Title: menB 1,4-dihydroxy-2-naphthoyl-CoA synthase in Staphylococcus aureus

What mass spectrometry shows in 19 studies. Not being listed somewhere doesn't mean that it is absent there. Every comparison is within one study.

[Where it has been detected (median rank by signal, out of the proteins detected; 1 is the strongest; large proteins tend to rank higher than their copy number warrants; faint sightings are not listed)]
  cultured cells — #120 of 1400 (17 studies, middle half 85 to 140)

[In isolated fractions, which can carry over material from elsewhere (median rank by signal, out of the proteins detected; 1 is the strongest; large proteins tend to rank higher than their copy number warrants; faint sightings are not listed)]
  cultured cells, cytoplasm — #130 of 730 (1 study)
  cultured cells, culture medium — #150 of 590 (3 studies, 140 to 190)

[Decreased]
  Staphylococcus aureus USA300 JE2 cultures in BHI broth | cefazolin (16 µg/mL) vs untreated | 1.5-fold (n=3)